## Polar metabolites in gastrocnemius muscle of sedentary adult male F344 rats (ion-pair LC-MS, negative mode)

Six-month-old male Fischer 344 rats were kept as sedentary controls in an endurance-training study. For 8 weeks they sat on a stationary treadmill for 15 minutes a day, five days a week. Their gastrocnemius muscle was powdered while frozen and analysed for anionic polar metabolites by ion-pair reversed-phase LC-MS in negative mode.

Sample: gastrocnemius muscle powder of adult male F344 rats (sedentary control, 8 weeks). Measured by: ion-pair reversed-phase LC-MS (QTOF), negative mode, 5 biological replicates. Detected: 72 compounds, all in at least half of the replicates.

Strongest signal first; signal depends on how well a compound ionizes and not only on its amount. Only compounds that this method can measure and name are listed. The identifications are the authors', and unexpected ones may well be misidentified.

ATP; Hexose phosphate; Taurine; Glutathione; ADP; Citric acid or Isocitric acid; Fructose 6-phosphate; NAD+; Lactic acid; Phosphocreatine; Glutathione disulfide; Glutamic acid; Glycerol 3-phosphate; Leucine or Isoleucine; UTP; Leucine; NADH; Alanine; Fructose 1,6-bisphosphate; Tyrosine; UDP-N-acetylglucosamine; Valine.
Aspartic acid; AMP; Glutamine; Isoleucine; Phenylalanine; Pantothenic acid; GTP; 2-Phosphoglyceric acid or 3-Phosphoglyceric acid; Creatine; UDP-glucose; Tryptophan; Methionine; IMP; FAD; NADP+; Hexose; N-Acetylglucosamine 1-phosphate; UDP-glucuronic acid; Proline; Erythrose 4-phosphate; Histidine; UMP.
Fumaric acid; UDP; Pentose phosphate; Threonine; Creatinine; Citrulline; Gluconic acid; Ornithine; Inosine; Sedoheptulose 7-phosphate; Pyruvic acid; Asparagine; Glucose; 2-Oxoglutaric acid; Xanthine; GDP; Phosphoserine; Phosphoenolpyruvic acid; Dihydroxyacetone phosphate; GMP; CMP; Adenosine.
NADPH; Malic acid; Hypoxanthine; 6-Phosphogluconic acid; Acetyl-CoA; Acetylphosphate.

ATP is the strongest signal, followed by hexose phosphates, taurine, glutathione, ADP and citrate or isocitrate. Phosphocreatine and NAD+ also rank high, as expected for energy-demanding skeletal muscle.